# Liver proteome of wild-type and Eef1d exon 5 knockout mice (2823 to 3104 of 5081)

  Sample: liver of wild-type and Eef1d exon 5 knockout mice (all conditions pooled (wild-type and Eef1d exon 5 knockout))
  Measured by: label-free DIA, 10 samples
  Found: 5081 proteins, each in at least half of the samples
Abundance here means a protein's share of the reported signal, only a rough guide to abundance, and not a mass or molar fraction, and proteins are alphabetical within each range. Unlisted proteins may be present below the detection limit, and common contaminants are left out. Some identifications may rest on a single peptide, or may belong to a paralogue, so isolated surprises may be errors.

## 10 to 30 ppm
Abca1 (Phospholipid-transporting ATPase ABCA1) [P41233]; Abhd4 ((Lyso)-N-acylphosphatidylethanolamine lipase) [Q8VD66]; Acap2 (Arf-GAP with coiled-coil, ANK repeat and PH domain-containing protein 2) [Q6ZQK5]; Acot2 (Acyl-coenzyme A thioesterase 2, mitochondrial) [Q9QYR9]; Add1 (Alpha-adducin) [Q9QYC0]; Adrm1 (Proteasomal ubiquitin receptor ADRM1) [Q9JKV1]; Agfg1 (Arf-GAP domain and FG repeat-containing protein 1) [Q8K2K6]; Ago2 (Protein argonaute-2) [Q8CJG0]; Akap2; Alas2 (5-aminolevulinate synthase, erythroid-specific, mitochondrial) [P08680]; Alg9 (Alpha-1,2-mannosyltransferase ALG9) [Q8VDI9]; Arap1 (Arf-GAP with Rho-GAP domain, ANK repeat and PH domain-containing protein 1) [Q4LDD4]; Arfgef2 (Brefeldin A-inhibited guanine nucleotide-exchange protein 2) [A2A5R2].
Arglu1 (Arginine and glutamate-rich protein 1) [Q3UL36]; Arhgap1 (Rho GTPase-activating protein 1) [Q5FWK3]; Armc6 (Armadillo repeat-containing protein 6) [Q8BNU0]; Atp1b3 (Sodium/potassium-transporting ATPase subunit beta-3) [P97370]; Atrx (Transcriptional regulator ATRX) [Q61687]; Atxn10 (Ataxin-10) [P28658]; Baiap2l1 (BAR/IMD domain-containing adapter protein 2-like 1) [Q9DBJ3]; Bax (Apoptosis regulator BAX) [Q07813]; Bcas3 (BCAS3 microtubule associated cell migration factor) [Q8CCN5]; Bcl2l1 (Bcl-2-like protein 1) [Q64373]; Bin1 (Myc box-dependent-interacting protein 1) [O08539]; Bloc1s2 (Biogenesis of lysosome-related organelles complex 1 subunit 2) [Q9CWG9]; Bpnt2 (Golgi-resident adenosine 3',5'-bisphosphate 3'-phosphatase) [Q80V26].
Bsdc1 (BSD domain-containing protein 1) [Q80Y55]; Btd (Biotinidase) [Q8CIF4]; C8b (Complement component C8 beta chain) [Q8BH35]; Cab39l (Calcium-binding protein 39-like) [Q9DB16]; Cadm1 (Cell adhesion molecule 1) [Q8R5M8]; Carm1 (Histone-arginine methyltransferase CARM1) [Q9WVG6]; Cars2 (Probable cysteine--tRNA ligase, mitochondrial) [Q8BYM8]; Casp7 (Caspase-7) [P97864]; Cavin2 (Caveolae-associated protein 2) [Q63918]; Ccdc6 (Coiled-coil domain-containing protein 6) [D3YZP9]; Cd2ap (CD2-associated protein) [Q9JLQ0]; Cdc16 (Cell division cycle protein 16 homolog) [Q8R349]; Cdo1 (Cysteine dioxygenase type 1) [P60334].
Chmp7 (Charged multivesicular body protein 7) [Q8R1T1]; Chuk (Inhibitor of nuclear factor kappa-B kinase subunit alpha) [Q60680]; Clcc1 (Chloride channel CLIC-like protein 1) [Q99LI2]; Clip1 (CAP-Gly domain-containing linker protein 1) [Q922J3]; Cln8 (Protein CLN8) [Q9QUK3]; Clpp (ATP-dependent Clp protease proteolytic subunit, mitochondrial) [O88696]; Cmpk2 (UMP-CMP kinase 2, mitochondrial) [Q3U5Q7]; Cmtr1 (Cap-specific mRNA (nucleoside-2'-O-)-methyltransferase 1) [Q9DBC3]; Cnot10 (CCR4-NOT transcription complex subunit 10) [Q8BH15]; Cog5 (Conserved oligomeric Golgi complex subunit 5) [Q8C0L8]; Cog7 (Conserved oligomeric Golgi complex subunit 7) [Q3UM29]; Commd9 (COMM domain-containing protein 9) [Q8K2Q0]; Comtd1 (Catechol O-methyltransferase domain-containing protein 1) [Q8BIG7].
Coq8b (Atypical kinase COQ8B, mitochondrial) [Q566J8]; Cox16 (Cytochrome c oxidase assembly protein COX16 homolog, mitochondrial) [Q9CR63]; Cpsf6 (Cleavage and polyadenylation specificity factor subunit 6) [Q6NVF9]; Creld1 (Protein disulfide isomerase Creld1) [Q91XD7]; Csrp1 (Cysteine and glycine-rich protein 1) [P97315]; Cyp20a1 (Cytochrome P450 20A1) [Q8BKE6]; Cyp2b10 (Cytochrome P450 2B10) [P12791]; Daam1 (Disheveled-associated activator of morphogenesis 1) [Q8BPM0]; Dab2 (Disabled homolog 2) [P98078]; Dcaf13 (DDB1- and CUL4-associated factor 13) [Q6PAC3]; Ddx39a (ATP-dependent RNA helicase DDX39A) [Q8VDW0]; Ddx3x (ATP-dependent RNA helicase DDX3X) [Q62167]; Ddx47 (Probable ATP-dependent RNA helicase DDX47) [Q9CWX9].
Dhx30 (ATP-dependent RNA helicase DHX30) [Q99PU8]; Dnajc8 (DnaJ homolog subfamily C member 8) [Q6NZB0]; Dpt (Dermatopontin) [Q9QZZ6]; Dsc2 (Desmocollin-2) [P55292]; Ece1 (Endothelin-converting enzyme 1) [Q4PZA2]; Edc4 (Enhancer of mRNA-decapping protein 4) [Q3UJB9]; Elmo3 (Engulfment and cell motility protein 3) [Q8BYZ7]; Eln (Elastin) [P54320]; Emd (Emerin) [O08579]; Epm2aip1 (EPM2A-interacting protein 1) [Q8VEH5]; Erc1 (ELKS/Rab6-interacting/CAST family member 1) [Q99MI1]; Esyt2 (Extended synaptotagmin-2) [Q3TZZ7]; Etnk2 (Ethanolamine kinase 2) [A7MCT6].
Exoc1 (Exocyst complex component 1) [Q8R3S6]; Exoc7 (Exocyst complex component 7) [O35250]; F5 (Coagulation factor V) [O88783]; Fam136a (Protein FAM136A) [Q9CR98]; Fam20b (Glycosaminoglycan xylosylkinase) [Q8VCS3]; Fam210a (Protein FAM210A) [Q8BGY7]; Fam3c (Protein FAM3C) [Q91VU0]; Farp2 (FERM, ARHGEF and pleckstrin domain-containing protein 2) [Q91VS8]; Fgd6 (FYVE, RhoGEF and PH domain-containing protein 6) [Q69ZL1]; Fscn1 (Fascin) [Q61553]; Fyco1 (FYVE and coiled-coil domain-containing protein 1) [Q8VDC1]; Gak (Cyclin-G-associated kinase) [Q99KY4]; Galk2 (N-acetylgalactosamine kinase) [Q68FH4].
Gatb (Glutamyl-tRNA(Gln) amidotransferase subunit B, mitochondrial) [Q99JT1]; Gcc1 (GRIP and coiled-coil domain-containing protein 1) [Q9D4H2]; Gmds (GDP-mannose 4,6 dehydratase) [Q8K0C9]; Gnaq (Guanine nucleotide-binding protein G(q) subunit alpha) [P21279]; Gng12 (Guanine nucleotide-binding protein G(I)/G(S)/G(O) subunit gamma-12) [Q9DAS9]; Golga7 (Golgin subfamily A member 7) [Q91W53]; Golph3 (Golgi phosphoprotein 3) [Q9CRA5]; Gorasp2 (Golgi reassembly-stacking protein 2) [Q99JX3]; Gpat4 (Glycerol-3-phosphate acyltransferase 4) [Q8K2C8]; Gtpbp1 (GTP-binding protein 1) [O08582]; Gucy1b1 (Guanylate cyclase soluble subunit beta-1) [O54865]; Hbb-b1 (Hemoglobin subunit beta-1) [P02088]; Hectd3 (E3 ubiquitin-protein ligase HECTD3) [Q3U487].
Helz2 (3'-5' exoribonuclease HELZ2) [E9QAM5]; Hltf (Helicase-like transcription factor) [Q6PCN7]; Hnf4a (Hepatocyte nuclear factor 4-alpha) [P49698]; Htatsf1 (17S U2 SnRNP complex component HTATSF1) [Q8BGC0]; Hypk (Huntingtin-interacting protein K) [Q9CR41]; Insr (Insulin receptor) [P15208]; Ints1 (Integrator complex subunit 1) [Q6P4S8]; Ipo9 (Importin-9) [Q91YE6]; Itsn2 (Intersectin-2) [Q9Z0R6]; Jak1 (Tyrosine-protein kinase JAK1) [P52332]; Jmjd8 (JmjC domain-containing protein 8) [Q3TA59]; Kank2 (KN motif and ankyrin repeat domain-containing protein 2) [Q8BX02]; Kdsr (3-ketodihydrosphingosine reductase) [Q6GV12].
Kiaa1671 (Uncharacterized protein KIAA1671) [Q8BRV5]; Kif1b (Kinesin-like protein KIF1B) [Q60575]; Ldlr (Low-density lipoprotein receptor) [P35951]; Lemd2 (LEM domain-containing protein 2) [Q6DVA0]; Letmd1 (LETM1 domain-containing protein 1) [Q924L1]; Lias (Lipoyl synthase, mitochondrial) [Q99M04]; Lnpk (Endoplasmic reticulum junction formation protein lunapark) [Q7TQ95]; Lrrc40 (Leucine-rich repeat-containing protein 40) [Q9CRC8]; Lrrc57 (Leucine-rich repeat-containing protein 57) [Q9D1G5]; Lsm6 (U6 snRNA-associated Sm-like protein LSm6) [P62313]; Manba (Beta-mannosidase) [Q8K2I4]; Map2k3 (Dual specificity mitogen-activated protein kinase kinase 3) [O09110]; Map2k4 (Dual specificity mitogen-activated protein kinase kinase 4) [P47809].
Map2k6 (Dual specificity mitogen-activated protein kinase kinase 6) [P70236]; Mapk3 (Mitogen-activated protein kinase 3) [Q63844]; Marcks (Myristoylated alanine-rich C-kinase substrate) [P26645]; Mcrip1 (Mapk-regulated corepressor-interacting protein 1) [Q3UGS4]; Mfsd3 (Major facilitator superfamily domain-containing protein 3) [Q5U419]; Mgat2 (Alpha-1,6-mannosyl-glycoprotein 2-beta-N-acetylglucosaminyltransferase) [Q921V5]; Mix23 (Protein MIX23) [Q8R3Q6]; Mrpl15 (Large ribosomal subunit protein uL15m) [Q9CPR5]; Mrpl37 (Large ribosomal subunit protein mL37) [Q921S7]; Mrps11 (Small ribosomal subunit protein uS11m) [Q9DCA2]; Mrps14 (Small ribosomal subunit protein uS14m) [Q9CR88]; Mrps24 (Small ribosomal subunit protein uS3m) [Q9CQV5]; Mtatp8 (ATP synthase F(0) complex subunit 8) [P03930].
Mtm1 (Myotubularin) [Q9Z2C5]; Mtnd5 (NADH-ubiquinone oxidoreductase chain 5) [P03921]; Mtpap (Poly(A) RNA polymerase, mitochondrial) [Q9D0D3]; Mtss1 (Protein MTSS 1) [Q8R1S4]; Myd88 (Myeloid differentiation primary response protein MyD88) [P22366]; Myef2 (Myelin expression factor 2) [Q8C854]; Myo5b (Unconventional myosin-Vb) [P21271]; Naa35 (N-alpha-acetyltransferase 35, NatC auxiliary subunit) [Q6PHQ8]; Nat10 (RNA cytidine acetyltransferase) [Q8K224]; Nckap1 (Nck-associated protein 1) [P28660]; Ndrg1 (Protein NDRG1) [Q62433]; Ndufb1 (NADH dehydrogenase [ubiquinone] 1 beta subcomplex subunit 1) [P0DN34]; Neu1 (Sialidase-1) [O35657].
Nhlrc3 (NHL repeat-containing protein 3) [Q8CCH2]; Nlrx1 (NLR family member X1) [Q3TL44]; Nt5c2 (Cytosolic purine 5'-nucleotidase) [Q3V1L4]; Numa1 (Nuclear mitotic apparatus protein 1) [E9Q7G0]; Nup62 (Nuclear pore glycoprotein p62) [Q63850]; Nutf2 (Nuclear transport factor 2) [P61971]; Nxf1 (Nuclear RNA export factor 1) [Q99JX7]; Oga (Protein O-GlcNAcase) [Q9EQQ9]; Oxr1 (Oxidation resistance protein 1) [Q4KMM3]; Pafah1b3 (Platelet-activating factor acetylhydrolase IB subunit alpha1) [Q61205]; Parp4 (Protein mono-ADP-ribosyltransferase PARP4) [E9PYK3]; Pcna (Proliferating cell nuclear antigen) [P17918]; Pea15 (Astrocytic phosphoprotein PEA-15) [Q62048].
Pgghg (Protein-glucosylgalactosylhydroxylysine glucosidase) [Q8BP56]; Pi4k2a (Phosphatidylinositol 4-kinase type 2-alpha) [Q2TBE6]; Pigs (GPI-anchor transamidase component PIGS) [Q6PD26]; Pigt (GPI-anchor transamidase component PIGT) [Q8BXQ2]; Pigu (GPI-anchor transamidase component PIGU) [Q8K358]; Pik3ap1 (Phosphoinositide 3-kinase adapter protein 1) [Q9EQ32]; Pik3c2a (Phosphatidylinositol 4-phosphate 3-kinase C2 domain-containing subunit alpha) [Q61194]; Pithd1 (PITH domain-containing protein 1) [Q8BWR2]; Pla2g6 (85/88 kDa calcium-independent phospholipase A2) [P97819]; Plcg1 (1-phosphatidylinositol 4,5-bisphosphate phosphodiesterase gamma-1) [Q62077]; Plekha6 (Pleckstrin homology domain-containing family A member 6) [Q7TQG1]; Pml (Protein PML) [Q60953]; Pnkp (Bifunctional polynucleotide phosphatase/kinase) [Q9JLV6].
Pnn (Pinin) [O35691]; Pomt1 (Protein O-mannosyl-transferase 1) [Q8R2R1]; Ppfibp1 (Liprin-beta-1) [Q8C8U0]; Ppig (Peptidyl-prolyl cis-trans isomerase G) [A2AR02]; Ppip5k2 (Inositol hexakisphosphate and diphosphoinositol-pentakisphosphate kinase 2) [Q6ZQB6]; Ppl (Periplakin) [Q9R269]; Ppm1g (Protein phosphatase 1G) [Q61074]; Ppp2r5e (Serine/threonine-protein phosphatase 2A 56 kDa regulatory subunit epsilon isoform) [Q61151]; Ppp5c (Serine/threonine-protein phosphatase 5) [Q60676]; Ppp6r1 (Serine/threonine-protein phosphatase 6 regulatory subunit 1) [Q7TSI3]; Prkacb (cAMP-dependent protein kinase catalytic subunit beta) [P68181]; Prkra (Interferon-inducible double-stranded RNA-dependent protein kinase activator A) [Q9WTX2]; Prorp (Mitochondrial ribonuclease P catalytic subunit) [Q8JZY4].
Psmb9; Pspc1 (Paraspeckle component 1) [Q8R326]; Ptcd2 (Pentatricopeptide repeat-containing protein 2, mitochondrial) [Q8R3K3]; Ptgs1 (Prostaglandin G/H synthase 1) [P22437]; Ptpn11 (Tyrosine-protein phosphatase non-receptor type 11) [P35235]; Ptpn23 (Tyrosine-protein phosphatase non-receptor type 23) [Q6PB44]; Pym1 (Partner of Y14 and mago) [Q8CHP5]; Rab17 (Ras-related protein Rab-17) [P35292]; Rab24 (Ras-related protein Rab-24) [P35290]; Rab2a (Ras-related protein Rab-2A) [P53994]; Rae1 (mRNA export factor) [Q8C570]; Ralbp1 (RalA-binding protein 1) [Q62172]; Ranbp3 (Ran-binding protein 3) [Q9CT10].
Rap1b (Ras-related protein Rap-1b) [Q99JI6]; Rbm17 (Splicing factor 45) [Q8JZX4]; Rbm27 (RNA-binding protein 27) [Q5SFM8]; Retreg2 (Reticulophagy regulator 2) [Q6NS82]; Rex1bd (Required for excision 1-B domain-containing protein) [Q9CYZ6]; Rfc2 (Replication factor C subunit 2) [Q9WUK4]; Rint1 (RAD50-interacting protein 1) [Q8BZ36]; Rpl22l1 (Ribosomal protein eL22-like 1) [Q9D7S7]; Rsl1d1 (Ribosomal L1 domain-containing protein 1) [Q8BVY0]; RTRAF (RNA transcription, translation and transport factor protein) [Q9CQE8]; S100a8 (Protein S100-A8) [P27005]; Sema4g (Semaphorin-4G) [Q9WUH7]; Septin8 (Septin-8) [Q8CHH9].
Serpina6 (Corticosteroid-binding globulin) [Q06770]; Serpinf2 (Alpha-2-antiplasmin) [Q61247]; Sf1 (Splicing factor 1) [Q64213]; Shoc1 (Protein shortage in chiasmata 1 ortholog) [A2ALV5]; Sirt5 (NAD-dependent protein deacylase sirtuin-5, mitochondrial) [Q8K2C6]; Slc35e1 (Solute carrier family 35 member E1) [Q8CD26]; Slc9a3r2; Smarca5 (SWI/SNF-related matrix-associated actin-dependent regulator of chromatin subfamily A member 5) [Q91ZW3]; Smc3 (Structural maintenance of chromosomes protein 3) [Q9CW03]; Smug1 (Single-strand selective monofunctional uracil DNA glycosylase) [Q6P5C5]; Snrpc (U1 small nuclear ribonucleoprotein C) [Q62241]; Snta1 (Alpha-1-syntrophin) [Q61234]; Srpk1 (SRSF protein kinase 1) [O70551].
Srsf10 (Serine/arginine-rich splicing factor 10) [Q9R0U0]; St6gal1 (Beta-galactoside alpha-2,6-sialyltransferase 1) [Q64685]; Stat5b (Signal transducer and activator of transcription 5B) [P42232]; Stat6 (Signal transducer and transcription activator 6) [P52633]; Strn3 (Striatin-3) [Q9ERG2]; Stub1 (E3 ubiquitin-protein ligase CHIP) [Q9WUD1]; Stx5 (Syntaxin-5) [Q8K1E0]; Supt5h (Transcription elongation factor SPT5) [O55201]; Syngr2 (Synaptogyrin-2) [O55101]; Tap2 (Antigen peptide transporter 2) [P36371]; Tax1bp3 (Tax1-binding protein 3) [Q9DBG9]; Tcf25 (Ribosome quality control complex subunit TCF25) [Q8R3L2]; Tex2 (Testis-expressed protein 2) [Q6ZPJ0].
Thoc2 (THO complex subunit 2) [B1AZI6]; Tk2 (Thymidine kinase 2, mitochondrial) [Q9R088]; Tlcd1 (TLC domain-containing protein 1) [Q99JT6]; Tmem260 (Protein O-mannosyl-transferase TMEM260) [Q8BMD6]; Tnpo2 (Transportin-2) [Q99LG2]; Tor1aip2; Tpp1 (Tripeptidyl-peptidase 1) [O89023]; Tppp (Tubulin polymerization-promoting protein) [Q7TQD2]; Trafd1 (TRAF-type zinc finger domain-containing protein 1) [Q3UDK1]; Tram2 (Translocating chain-associated membrane protein 2) [Q924Z5]; Trappc12 (Trafficking protein particle complex subunit 12) [Q8K2L8]; Trappc3 (Trafficking protein particle complex subunit 3) [O55013]; Tyk2 (Non-receptor tyrosine-protein kinase TYK2) [Q9R117].
U2surp (U2 snRNP-associated SURP motif-containing protein) [Q6NV83]; Ubac2 (Ubiquitin-associated domain-containing protein 2) [Q8R1K1]; Ublcp1 (Ubiquitin-like domain-containing CTD phosphatase 1) [Q8BGR9]; Ubqln2 (Ubiquilin-2) [Q9QZM0]; Unc45a (Protein unc-45 homolog A) [Q99KD5]; Use1 (Vesicle transport protein USE1) [Q9CQ56]; Usp39 (Ubiquitin carboxyl-terminal hydrolase 39) [Q3TIX9]; Vac14 (Protein VAC14 homolog) [Q80WQ2]; Vamp7 (Vesicle-associated membrane protein 7) [P70280]; Vcpip1 (Deubiquitinating protein VCPIP1) [Q8CDG3]; Vps29 (Vacuolar protein sorting-associated protein 29) [Q9QZ88]; Vps4b (Vacuolar protein sorting-associated protein 4B) [P46467]; Washc2 (WASH complex subunit 2) [Q6PGL7].
Wdfy3 (WD repeat and FYVE domain-containing protein 3) [Q6VNB8]; Wdr26 (WD repeat-containing protein 26) [Q8C6G8]; Wipi2 (WD repeat domain phosphoinositide-interacting protein 2) [Q80W47]; Xrcc6 (X-ray repair cross-complementing protein 6) [P23475]; Yes1 (Tyrosine-protein kinase Yes) [Q04736]; Yipf4 (Protein YIPF4) [Q8C407]; Ythdf3 (YTH domain-containing family protein 3) [Q8BYK6]; Znf638 (Zinc finger protein 638) [Q61464]; Zzef1 (Zinc finger ZZ-type and EF-hand domain-containing protein 1) [Q5SSH7].